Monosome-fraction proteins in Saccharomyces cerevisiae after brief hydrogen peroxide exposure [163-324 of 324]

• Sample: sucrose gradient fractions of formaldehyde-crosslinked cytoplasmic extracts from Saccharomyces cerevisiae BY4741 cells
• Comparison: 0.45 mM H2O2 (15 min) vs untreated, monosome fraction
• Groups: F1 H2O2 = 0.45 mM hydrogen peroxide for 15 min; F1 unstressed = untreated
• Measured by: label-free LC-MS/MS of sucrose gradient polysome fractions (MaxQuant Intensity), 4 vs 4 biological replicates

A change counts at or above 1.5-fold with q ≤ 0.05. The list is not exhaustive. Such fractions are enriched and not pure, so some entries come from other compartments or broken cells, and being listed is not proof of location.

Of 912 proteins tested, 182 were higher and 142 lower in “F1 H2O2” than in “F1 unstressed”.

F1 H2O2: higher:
gene_name	factor	replicates_agreeing	q
RPL6B	4.2×	4/4	0.002
RPL33B	4.2×	4/4	0.0002
BFR1	4.2×	4/4	0.003
RPL38	4.1×	4/4	0.005
RPL14A	4.1×	4/4	0.002
HCA4	4.1×	4/4	0.01
RPL7B	4.1×	4/4	0.02
RPS18B/RPS18A	4×	4/4	9e-05
RPL24B	4×	4/4	0.0006
RPL22B	4×	4/4	0.0007
RPS29B	4×	4/4	0.009
GPD2	4×	4/4	0.006
NAT5	4×	4/4	0.02
RPL16B	4×	4/4	0.0009
RPL25	4×	4/4	0.0003
RPS11B/RPS11A	4×	4/4	0.0007
DBP2	3.9×	4/4	5e-05
SVF1	3.9×	4/4	0.009
SSD1	3.9×	4/4	0.005
RPS16B/RPS16A	3.9×	4/4	0.002
CSI2	3.9×	4/4	0.001
RPL43B/RPL43A	3.9×	4/4	0.0007
RPL12B/RPL12A	3.8×	4/4	0.001
URA7	3.7×	4/4	0.002
RPL11B/RPL11A	3.7×	4/4	0.0007
RPL16A	3.6×	4/4	0.002
RPL35B/RPL35A	3.6×	4/4	0.008
MIS1	3.6×	4/4	0.0007
RPL13B	3.6×	4/4	0.006
EGD1	3.5×	4/4	0.002
YGR054W	3.5×	4/4	0.0002
RPS14A	3.5×	4/4	0.005
RPL14B	3.4×	4/4	0.01
RPL18B/RPL18A	3.4×	4/4	0.0006
NAT1	3.3×	4/4	7e-05
CBF5	3.3×	4/4	0.0008
RPL7A	3.3×	4/4	0.04
EMW1	3.2×	4/4	0.02
RIX7	3.2×	4/4	0.03
YBL055C	3.2×	4/4	0.004
RNY1	3.2×	4/4	0.003
YMR178W	3.2×	4/4	0.006
OXP1	3.2×	4/4	0.008
RPL36B	3.2×	4/4	0.005
GPM1	3.1×	4/4	0.008
RPL36A	3.1×	4/4	0.002
SCP160	3.1×	4/4	0.001
RPA49	3.1×	4/4	0.02
UTP6	3.1×	2/2	0.03
RPL37A	3.1×	4/4	0.03
NOP1	3×	4/4	0.0003
IDP3/IDP2	3×	3/3	0.03
SSZ1	2.9×	4/4	4e-05
TWF1	2.9×	4/4	0.004
RAT1	2.9×	4/4	0.005
RPL26B	2.9×	4/4	0.01
YCR090C	2.9×	4/4	0.007
SRP72	2.8×	4/4	0.04
YEF3	2.8×	4/4	0.0004
RRP12	2.7×	4/4	0.007
GCD7	2.6×	4/4	0.003
DIM1	2.6×	4/4	0.001
SRP68	2.6×	4/4	0.02
APN1	2.6×	4/4	0.007
ETR1	2.5×	4/4	0.0007
IKI3	2.5×	4/4	0.004
GDA1	2.5×	4/4	0.003
NOP56	2.4×	4/4	0.001
CKA2	2.4×	4/4	0.04
SST2	2.4×	4/4	0.02
ARB1	2.3×	4/4	0.001
UTP10	2.3×	4/4	0.02
MAP2	2.3×	4/4	0.001
GCD6	2.2×	4/4	0.04
MEX67	2.2×	4/4	0.004
MAP1	2.2×	4/4	0.04
RVS167	2.2×	4/4	0.02
MRT4	2.1×	4/4	0.002
NUG1	2.1×	4/4	0.002
RPS31/RPL40B/RPL40A/…	2×	4/4	0.002
CHC1	2×	4/4	0.04
DED1	2×	4/4	0.003
VPS1	2×	4/4	0.004
CDC39	2×	4/4	0.04
ERB1	1.9×	4/4	0.01
AMD1	1.9×	4/4	0.04
NOP7	1.9×	4/4	0.006
RRP5	1.9×	4/4	0.04
TUB2	1.8×	4/4	0.004
ARD1	1.8×	4/4	0.03
ALA1	1.8×	4/4	0.007
NEW1	1.7×	4/4	0.01
TEF1	1.7×	4/4	0.001
RLI1	1.7×	4/4	0.006
IDP1	1.7×	4/4	0.006
TDH3	1.6×	4/4	0.01
GUS1	1.6×	4/4	0.009
SSB2	1.6×	4/4	0.01
SEC21	1.6×	4/4	0.04
ARC1	1.5×	4/4	0.04
MES1	1.5×	4/4	0.04

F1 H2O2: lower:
symbol	factor	replicates_agreeing	q
TVP18	2.2×	4/4	0.02
ERG10	2.2×	4/4	0.01
PDA1	2.2×	4/4	0.0008
PFY1	2.2×	4/4	0.02
PDB1	2.2×	4/4	0.002
PRE2	2.1×	4/4	0.009
YPL225W	2.1×	4/4	0.03
ADO1	2.1×	4/4	0.002
DUG1	2.1×	4/4	0.008
PNC1	2.1×	4/4	0.02
GDH1	2.1×	4/4	0.03
MRI1	2.1×	4/4	0.007
MMF1	2.1×	4/4	0.03
HOM2	2×	4/4	0.008
HPT1	2×	4/4	0.02
ERG13	2×	4/4	0.01
COF1	2×	4/4	0.005
YDL124W	2×	4/4	0.006
PGI1	2×	4/4	0.01
ILV5	2×	4/4	0.01
AAT2	1.9×	4/4	0.01
RNR2	1.9×	4/4	0.04
PRE7	1.9×	4/4	0.03
SCL1	1.9×	4/4	0.02
PRO3	1.9×	4/4	0.01
LAT1	1.9×	4/4	0.002
RLP24	1.9×	4/4	0.02
TRX2	1.9×	4/4	0.02
YPT1	1.9×	4/4	0.008
HRI1	1.9×	4/4	0.02
URA5	1.8×	4/4	0.01
ADE2	1.8×	4/4	0.008
DLD3	1.8×	4/4	0.02
WTM1	1.8×	4/4	0.009
PRE10	1.8×	4/4	0.02
RRB1	1.8×	4/4	0.04
STI1	1.8×	4/4	0.03
TKL1	1.7×	4/4	0.008
PMA1/PMA2	1.7×	4/4	0.01
APE2	1.7×	4/4	0.02
PRE5	1.7×	4/4	0.04
ASN2	1.7×	4/4	0.01
ARO4	1.7×	4/4	0.02
VMA2	1.7×	4/4	0.009
ACO1	1.7×	4/4	0.05
SSA1	1.7×	4/4	0.03
CYS4	1.7×	4/4	0.007
FPR1	1.7×	4/4	0.03
THR4	1.7×	4/4	0.04
POL30	1.7×	4/4	0.02
SAM2	1.7×	4/4	0.009
THR1	1.7×	4/4	0.03
ARO8	1.7×	4/4	0.04
YPR1	1.6×	4/4	0.02
PSA1	1.6×	4/4	0.05
TPI1	1.6×	4/4	0.02
FUR1	1.6×	4/4	0.04
SER1	1.5×	4/4	0.03
GVP36	1.5×	4/4	0.04
IPP1	1.5×	4/4	0.01
ACT1	1.5×	4/4	0.04